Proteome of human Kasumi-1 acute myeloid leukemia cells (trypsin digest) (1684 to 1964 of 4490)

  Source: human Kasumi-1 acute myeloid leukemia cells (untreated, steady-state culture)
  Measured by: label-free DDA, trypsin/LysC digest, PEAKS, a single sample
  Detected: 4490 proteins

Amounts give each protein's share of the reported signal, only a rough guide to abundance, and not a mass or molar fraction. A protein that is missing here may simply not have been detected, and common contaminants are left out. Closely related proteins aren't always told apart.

  ELOVL1 – Very long chain fatty acid elongase 1 | 44 ppm
  MED20 – Mediator of RNA polymerase II transcription subunit 20 | 44 ppm
  DOK3 – Docking protein 3 | 44 ppm
  VAV1 – Proto-oncogene vav | 44 ppm
  MRPL3 – Large ribosomal subunit protein uL3m | 44 ppm
  GGCT – Gamma-glutamylcyclotransferase | 44 ppm
  ELP1 – Elongator complex protein 1 | 44 ppm
  LRSAM1 – E3 ubiquitin-protein ligase LRSAM1 | 43 ppm
  EXOSC8 – Exosome complex component RRP43 | 43 ppm
  VPS26B – Vacuolar protein sorting-associated protein 26B | 43 ppm
  AP3S1 – AP-3 complex subunit sigma-1 | 43 ppm
  TP53BP1 – TP53-binding protein 1 | 43 ppm
  STING1 – Stimulator of interferon genes protein | 43 ppm
  ECI2 – Enoyl-CoA delta isomerase 2 | 43 ppm
  AKR7A2 – Aflatoxin B1 aldehyde reductase member 2 | 43 ppm
  ACSF2 – Medium-chain acyl-CoA ligase ACSF2, mitochondrial | 43 ppm
  CPNE3 – Copine-3 | 43 ppm
  PAFAH1B1 – Platelet-activating factor acetylhydrolase IB subunit beta | 43 ppm
  PTGS1 – Prostaglandin G/H synthase 1 | 43 ppm
  CLN6 – Ceroid-lipofuscinosis neuronal protein 6 | 43 ppm
  MRPL19 – Large ribosomal subunit protein bL19m | 43 ppm
  MAP7D3 – MAP7 domain-containing protein 3 | 43 ppm
  NUDCD3 – NudC domain-containing protein 3 | 43 ppm
  DPP7 – Dipeptidyl peptidase 2 | 43 ppm
  UFC1 – Ubiquitin-fold modifier-conjugating enzyme 1 | 43 ppm
  POR – NADPH--cytochrome P450 reductase | 43 ppm
  BAZ1A – Bromodomain adjacent to zinc finger domain protein 1A | 43 ppm
  NUP35 – Nucleoporin NUP35 | 43 ppm
  RPS6KB1 – Ribosomal protein S6 kinase beta-1 | 43 ppm
  COPG2 – Coatomer subunit gamma-2 | 42 ppm
  BASP1 – Brain acid soluble protein 1 | 42 ppm
  URB1 – Nucleolar pre-ribosomal-associated protein 1 | 42 ppm
  ASH2L – Set1/Ash2 histone methyltransferase complex subunit ASH2 | 42 ppm
  MRPL9 – Large ribosomal subunit protein bL9m | 42 ppm
  SRP19 – Signal recognition particle 19 kDa protein | 42 ppm
  TERF2IP – Telomeric repeat-binding factor 2-interacting protein 1 | 42 ppm
  ERGIC2 – Endoplasmic reticulum-Golgi intermediate compartment protein 2 | 42 ppm
  OAT – Ornithine aminotransferase, mitochondrial | 42 ppm
  TBC1D4 – TBC1 domain family member 4 | 42 ppm
  ARFGAP2 – ADP-ribosylation factor GTPase-activating protein 2 | 42 ppm
  FRYL – Protein furry homolog-like | 42 ppm
  PTK2 – Focal adhesion kinase 1 | 42 ppm
  TMEM263 – Transmembrane protein 263 | 42 ppm
  CUL5 – Cullin-5 | 42 ppm
  FOXP1 – Forkhead box protein P1 | 42 ppm
  OSBPL8 – Oxysterol-binding protein-related protein 8 | 42 ppm
  FRG1 – Protein FRG1 | 42 ppm
  BCAT1 – Branched-chain-amino-acid aminotransferase, cytosolic | 42 ppm
  PRMT5 – Protein arginine N-methyltransferase 5 | 42 ppm
  LTA4H – Leukotriene A-4 hydrolase | 42 ppm
  EIF2B3 – Translation initiation factor eIF2B subunit gamma | 42 ppm
  PDCD10 – Programmed cell death protein 10 | 42 ppm
  IDH3A – Isocitrate dehydrogenase [NAD] subunit alpha, mitochondrial | 41 ppm
  PPP2R1B – Serine/threonine-protein phosphatase 2A 65 kDa regulatory subunit A beta isoform | 41 ppm
  HEBP2 – Heme-binding protein 2 | 41 ppm
  RABL6 – Rab-like protein 6 | 41 ppm
  AKAP8 – A-kinase anchor protein 8 | 41 ppm
  FARSB – Phenylalanine--tRNA ligase beta subunit | 41 ppm
  MELTF – Melanotransferrin | 41 ppm
  DNTTIP2 – Deoxynucleotidyltransferase terminal-interacting protein 2 | 41 ppm
  GNB2 – Guanine nucleotide-binding protein G(I)/G(S)/G(T) subunit beta-2 | 41 ppm
  RHEB – GTP-binding protein Rheb | 41 ppm
  EXOSC9 – Exosome complex component RRP45 | 41 ppm
  TBL3 – Transducin beta-like protein 3 | 41 ppm
  HNRNPUL1 – Heterogeneous nuclear ribonucleoprotein U-like protein 1 | 41 ppm
  DCAF7 – DDB1- and CUL4-associated factor 7 | 41 ppm
  TM9SF3 – Transmembrane 9 superfamily member 3 | 41 ppm
  NUP54 – Nucleoporin p54 | 41 ppm
  VPS16 – Vacuolar protein sorting-associated protein 16 homolog | 41 ppm
  PPP2R5D – Serine/threonine-protein phosphatase 2A 56 kDa regulatory subunit delta isoform | 41 ppm
  METTL3 – N(6)-adenosine-methyltransferase catalytic subunit METTL3 | 41 ppm
  JMJD1C – Probable JmjC domain-containing histone demethylation protein 2C | 41 ppm
  KPNA4 – Importin subunit alpha-3 | 40 ppm
  AP1M1 – AP-1 complex subunit mu-1 | 40 ppm
  ACTR1B – Beta-centractin | 40 ppm
  CHCHD4 – Mitochondrial intermembrane space import and assembly protein 40 | 40 ppm
  CHCHD6 – MICOS complex subunit MIC25 | 40 ppm
  PLXNA1 – Plexin-A1 | 40 ppm
  S100A4 – Protein S100-A4 | 40 ppm
  MORC3 – MORC family CW-type zinc finger protein 3 | 40 ppm
  NOB1 – RNA-binding protein NOB1 | 40 ppm
  DPM3 – Dolichol-phosphate mannosyltransferase subunit 3 | 40 ppm
  NCAPG – Condensin complex subunit 3 | 40 ppm
  MRPL39 – Large ribosomal subunit protein mL39 | 40 ppm
  MRPS23 – Small ribosomal subunit protein mS23 | 40 ppm
  FAM136A – Protein FAM136A | 40 ppm
  LYPLA1 – Acyl-protein thioesterase 1 | 40 ppm
  MYO9B – Unconventional myosin-IXb | 40 ppm
  HLTF – Helicase-like transcription factor | 39 ppm
  SEPHS1 – Selenide, water dikinase 1 | 39 ppm
  DHX8 – ATP-dependent RNA helicase DHX8 | 39 ppm
  URB2 – Unhealthy ribosome biogenesis protein 2 homolog | 39 ppm
  BROX – BRO1 domain-containing protein BROX | 39 ppm
  SVIP – Small VCP/p97-interacting protein | 39 ppm
  SLC39A10 – Zinc transporter ZIP10 | 39 ppm
  DDX1 – ATP-dependent RNA helicase DDX1 | 39 ppm
  WDR18 – WD repeat-containing protein 18 | 39 ppm
  TESC – Calcineurin B homologous protein 3 | 39 ppm
  DHRS4 – Dehydrogenase/reductase SDR family member 4 | 39 ppm
  RAB34 – Ras-related protein Rab-34 | 39 ppm
  SAP18 – Histone deacetylase complex subunit SAP18 | 39 ppm
  GNPNAT1 – Glucosamine 6-phosphate N-acetyltransferase | 39 ppm
  STAG2 – Cohesin subunit SA-2 | 39 ppm
  PIK3R4 – Phosphoinositide 3-kinase regulatory subunit 4 | 39 ppm
  OGDH – 2-oxoglutarate dehydrogenase complex component E1 | 39 ppm
  GPATCH8 – G patch domain-containing protein 8 | 39 ppm
  SUMO2 – Small ubiquitin-related modifier 2 | 39 ppm
  SERPINB9 – Serpin B9 | 39 ppm
  CRTC3 – CREB-regulated transcription coactivator 3 | 38 ppm
  UBL5 – Ubiquitin-like protein 5 | 38 ppm
  FAM98A – Protein FAM98A | 38 ppm
  ALDH1L2 – Mitochondrial 10-formyltetrahydrofolate dehydrogenase | 38 ppm
  POLE – DNA polymerase epsilon catalytic subunit A | 38 ppm
  COMMD8 – COMM domain-containing protein 8 | 38 ppm
  MRPL58 – Large ribosomal subunit protein mL62 | 38 ppm
  GPX7 – Glutathione peroxidase 7 | 38 ppm
  EZH2 – Histone-lysine N-methyltransferase EZH2 | 38 ppm
  SHMT1 – Serine hydroxymethyltransferase, cytosolic | 38 ppm
  HM13 – Signal peptide peptidase | 38 ppm
  PIGT – GPI-anchor transamidase component PIGT | 38 ppm
  DCTPP1 – dCTP pyrophosphatase 1 | 38 ppm
  PIEZO1 – Piezo-type mechanosensitive ion channel component 1 | 38 ppm
  DOK1 – Docking protein 1 | 38 ppm
  UBASH3B – Ubiquitin-associated and SH3 domain-containing protein B | 38 ppm
  FASTKD5 – FAST kinase domain-containing protein 5, mitochondrial | 38 ppm
  AK6 – Adenylate kinase isoenzyme 6 | 38 ppm
  UBXN7 – UBX domain-containing protein 7 | 38 ppm
  TST – Thiosulfate sulfurtransferase | 38 ppm
  ENOPH1 – Enolase-phosphatase E1 | 38 ppm
  PRPSAP2 – Phosphoribosyl pyrophosphate synthase-associated protein 2 | 38 ppm
  PMPCA – Mitochondrial-processing peptidase subunit alpha | 38 ppm
  TCEA3 – Transcription elongation factor A protein 3 | 38 ppm
  CCDC71 – Coiled-coil domain-containing protein 71 | 38 ppm
  CD109 – CD109 antigen | 38 ppm
  TUBGCP2 – Gamma-tubulin complex component 2 | 38 ppm
  PLOD3 – Multifunctional procollagen lysine hydroxylase and glycosyltransferase LH3 | 38 ppm
  MBD2 – Methyl-CpG-binding domain protein 2 | 38 ppm
  PLCB3 – 1-phosphatidylinositol 4,5-bisphosphate phosphodiesterase beta-3 | 38 ppm
  ZC3HAV1 – Zinc finger CCCH-type antiviral protein 1 | 38 ppm
  RRS1 – Ribosome biogenesis regulatory protein homolog | 38 ppm
  LARP7 – La-related protein 7 | 37 ppm
  SKIC2 – Superkiller complex protein 2 | 37 ppm
  UTP6 – U3 small nucleolar RNA-associated protein 6 homolog | 37 ppm
  EPDR1 – Mammalian ependymin-related protein 1 | 37 ppm
  NDUFA9 – NADH dehydrogenase [ubiquinone] 1 alpha subcomplex subunit 9, mitochondrial | 37 ppm
  GTF2F1 – General transcription factor IIF subunit 1 | 37 ppm
  USP39 – Ubiquitin carboxyl-terminal hydrolase 39 | 37 ppm
  TLR2 – Toll-like receptor 2 | 37 ppm
  TOMM22 – Mitochondrial import receptor subunit TOM22 homolog | 37 ppm
  CFAP20 – Cilia- and flagella-associated protein 20 | 37 ppm
  PDS5B – Sister chromatid cohesion protein PDS5 homolog B | 37 ppm
  GATM – Glycine amidinotransferase, mitochondrial | 37 ppm
  DDX20 – Probable ATP-dependent RNA helicase DDX20 | 37 ppm
  MRPL20 – Large ribosomal subunit protein bL20m | 37 ppm
  TRIM24 – Transcription intermediary factor 1-alpha | 37 ppm
  AIDA – Axin interactor, dorsalization-associated protein | 37 ppm
  CRYZL1 – Quinone oxidoreductase-like protein 1 | 37 ppm
  GPX4 – Phospholipid hydroperoxide glutathione peroxidase GPX4 | 37 ppm
  RPS19BP1 – Active regulator of SIRT1 | 37 ppm
  BCL2L13 – Bcl-2-like protein 13 | 37 ppm
  SLC29A1 – Equilibrative nucleoside transporter 1 | 37 ppm
  COMMD3 – COMM domain-containing protein 3 | 37 ppm
  COX20 – Cytochrome c oxidase assembly protein COX20, mitochondrial | 36 ppm
  FAM3C – Protein FAM3C | 36 ppm
  SLC19A1 – Reduced folate transporter | 36 ppm
  CELF1 – CUGBP Elav-like family member 1 | 36 ppm
  PUM3 – Pumilio homolog 3 | 36 ppm
  PEX14 – Peroxisomal membrane protein PEX14 | 36 ppm
  ZYX – Zyxin | 36 ppm
  JPT2 – Jupiter microtubule associated homolog 2 | 36 ppm
  NDUFS8 – NADH dehydrogenase [ubiquinone] iron-sulfur protein 8, mitochondrial | 36 ppm
  STX18 – Syntaxin-18 | 36 ppm
  EED – Polycomb protein EED | 36 ppm
  NUDT1 – Oxidized purine nucleoside triphosphate hydrolase | 36 ppm
  SEL1L – Protein sel-1 homolog 1 | 36 ppm
  AP1G1 – AP-1 complex subunit gamma-1 | 36 ppm
  PSMF1 – Proteasome inhibitor PI31 subunit | 36 ppm
  IKBIP – Inhibitor of nuclear factor kappa-B kinase-interacting protein | 36 ppm
  CTR9 – RNA polymerase-associated protein CTR9 homolog | 35 ppm
  KMT2D – Histone-lysine N-methyltransferase 2D | 35 ppm
  CHCHD1 – Small ribosomal subunit protein mS37 | 35 ppm
  PHKB – Phosphorylase b kinase regulatory subunit beta | 35 ppm
  RGS10 – Regulator of G-protein signaling 10 | 35 ppm
  DHX36 – ATP-dependent DNA/RNA helicase DHX36 | 35 ppm
  VPS18 – Vacuolar protein sorting-associated protein 18 homolog | 35 ppm
  POLRMT – DNA-directed RNA polymerase, mitochondrial | 35 ppm
  TEX10 – Testis-expressed protein 10 | 35 ppm
  MRPL53 – Large ribosomal subunit protein mL53 | 35 ppm
  MAPKAPK3 – MAP kinase-activated protein kinase 3 | 35 ppm
  BUD31 – Protein BUD31 homolog | 35 ppm
  ACP1 – Low molecular weight phosphotyrosine protein phosphatase | 35 ppm
  RPUSD3 – Mitochondrial mRNA pseudouridine synthase RPUSD3 | 35 ppm
  GLUL – Glutamine synthetase | 35 ppm
  DDX41 – Probable ATP-dependent RNA helicase DDX41 | 35 ppm
  MRPL40 – Large ribosomal subunit protein mL40 | 35 ppm
  BST2 – Bone marrow stromal antigen 2 | 35 ppm
  GOLGA2 – Golgin subfamily A member 2 | 35 ppm
  TP53 – Cellular tumor antigen p53 | 35 ppm
  SUN2 – SUN domain-containing protein 2 | 35 ppm
  EPCAM – Epithelial cell adhesion molecule | 35 ppm
  HDAC1 – Histone deacetylase 1 | 34 ppm
  NCOR2 – Nuclear receptor corepressor 2 | 34 ppm
  THNSL1 – Threonine synthase-like 1 | 34 ppm
  AP1S1 – AP-1 complex subunit sigma-1A | 34 ppm
  GLMN – Glomulin | 34 ppm
  DDX47 – Probable ATP-dependent RNA helicase DDX47 | 34 ppm
  GGH – Gamma-glutamyl hydrolase | 34 ppm
  UCHL3 – Ubiquitin carboxyl-terminal hydrolase isozyme L3 | 34 ppm
  CPNE2 – Copine-2 | 34 ppm
  MRPS5 – Small ribosomal subunit protein uS5m | 34 ppm
  IGBP1 – Immunoglobulin-binding protein 1 | 34 ppm
  RTCA – RNA 3'-terminal phosphate cyclase | 34 ppm
  STEAP3 – Metalloreductase STEAP3 | 34 ppm
  TPD52L2 – Tumor protein D54 | 34 ppm
  RBBP6 – E3 ubiquitin-protein ligase RBBP6 | 34 ppm
  FES – Tyrosine-protein kinase Fes/Fps | 34 ppm
  COA3 – Cytochrome c oxidase assembly factor 3 homolog, mitochondrial | 34 ppm
  NIBAN1 – Protein Niban 1 | 34 ppm
  GFI1 – Zinc finger protein Gfi-1 | 34 ppm
  SLC38A1 – Sodium-coupled neutral amino acid symporter 1 | 34 ppm
  INTS14 – Integrator complex subunit 14 | 34 ppm
  PRDX2 – Peroxiredoxin-2 | 34 ppm
  KIFC1 – Kinesin-like protein KIFC1 | 33 ppm
  ZFPL1 – Zinc finger protein-like 1 | 33 ppm
  PSMA7 – Proteasome subunit alpha type-7 | 33 ppm
  CHLSN – Protein cholesin | 33 ppm
  STX12 – Syntaxin-12 | 33 ppm
  WDR3 – WD repeat-containing protein 3 | 33 ppm
  CTCF – Transcriptional repressor CTCF | 33 ppm
  NELFE – Negative elongation factor E | 33 ppm
  GTF3C5 – General transcription factor 3C polypeptide 5 | 33 ppm
  NRBP1 – Nuclear receptor-binding protein | 33 ppm
  EXOSC1 – Exosome complex component CSL4 | 33 ppm
  EHMT1 – Histone-lysine N-methyltransferase EHMT1 | 33 ppm
  TSPO – Translocator protein | 33 ppm
  SLC16A7 – Monocarboxylate transporter 2 | 33 ppm
  SCFD2 – Sec1 family domain-containing protein 2 | 33 ppm
  ANAPC7 – Anaphase-promoting complex subunit 7 | 33 ppm
  PPP6R2 – Serine/threonine-protein phosphatase 6 regulatory subunit 2 | 33 ppm
  VAV3 – Guanine nucleotide exchange factor VAV3 | 33 ppm
  PBRM1 – Protein polybromo-1 | 33 ppm
  WASHC4 – WASH complex subunit 4 | 33 ppm
  RRP15 – RRP15-like protein | 33 ppm
  SNAP29 – Synaptosomal-associated protein 29 | 33 ppm
  TRIM65 – E3 ubiquitin-protein ligase TRIM65 | 33 ppm
  ANKFY1 – Rabankyrin-5 | 33 ppm
  DIDO1 – Death-inducer obliterator 1 | 32 ppm
  C15orf40 – UPF0235 protein C15orf40 | 32 ppm
  LIMD2 – LIM domain-containing protein 2 | 32 ppm
  NOL10 – Nucleolar protein 10 | 32 ppm
  KRHB5_HUMAN | 32 ppm
  P4HA1 – Prolyl 4-hydroxylase subunit alpha-1 | 32 ppm
  MED29 – Mediator of RNA polymerase II transcription subunit 29 | 32 ppm
  MLH1 – DNA mismatch repair protein Mlh1 | 32 ppm
  MIF4GD – MIF4G domain-containing protein | 32 ppm
  PVR – Poliovirus receptor | 32 ppm
  MPST – 3-mercaptopyruvate sulfurtransferase | 32 ppm
  RCN1 – Reticulocalbin-1 | 32 ppm
  SLC27A2 – Long-chain fatty acid transport protein 2 | 32 ppm
  POLR2L – DNA-directed RNA polymerases I, II, and III subunit RPABC5 | 32 ppm
  HNRNPLL – Heterogeneous nuclear ribonucleoprotein L-like | 32 ppm
  RBM33 – RNA-binding protein 33 | 32 ppm
  BRD3 – Bromodomain-containing protein 3 | 32 ppm
  NBN – Nibrin | 32 ppm
  MRPS2 – Small ribosomal subunit protein uS2m | 32 ppm
  PAAF1 – Proteasomal ATPase-associated factor 1 | 32 ppm
  NAA10 – N-alpha-acetyltransferase 10 | 32 ppm
  RNF114 – E3 ubiquitin-protein ligase RNF114 | 32 ppm
  TTC27 – Tetratricopeptide repeat protein 27 | 32 ppm
  UBL7 – Ubiquitin-like protein 7 | 32 ppm
  CDK9 – Cyclin-dependent kinase 9 | 32 ppm
  NAA25 – N-alpha-acetyltransferase 25, NatB auxiliary subunit | 32 ppm
  IPO9 – Importin-9 | 31 ppm
  SFSWAP – Splicing factor, suppressor of white-apricot homolog | 31 ppm
  ECM1 – Extracellular matrix protein 1 | 31 ppm
  ZC3H11A – Zinc finger CCCH domain-containing protein 11A | 31 ppm
  LAIR1 – Leukocyte-associated immunoglobulin-like receptor 1 | 31 ppm
  APIP – Methylthioribulose-1-phosphate dehydratase | 31 ppm
  ZDHHC5 – Palmitoyltransferase ZDHHC5 | 31 ppm
  PRNP – Major prion protein | 31 ppm
  TIPRL – TIP41-like protein | 31 ppm